# LOC101732059 (Histone H2A), Xenopus tropicalis

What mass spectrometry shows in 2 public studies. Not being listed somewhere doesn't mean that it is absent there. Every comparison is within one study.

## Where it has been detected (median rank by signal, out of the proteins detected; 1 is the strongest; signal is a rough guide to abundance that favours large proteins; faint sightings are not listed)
toe tip	#32 of 2300 (1 study)
back skin	#64 of 2100 (1 study)
toe tip with claw	#200 of 2100 (1 study)

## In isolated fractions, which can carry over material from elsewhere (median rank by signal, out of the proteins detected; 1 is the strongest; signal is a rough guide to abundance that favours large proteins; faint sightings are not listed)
skin, stratum corneum	#150 of 1200 (1 study)

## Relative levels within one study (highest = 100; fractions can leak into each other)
toe tip 100, back skin 55, toe tip with claw 16

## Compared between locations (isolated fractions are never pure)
clawed inner toe tips vs back skin — Xenopus tropicalis — 2.9× lower (n=3)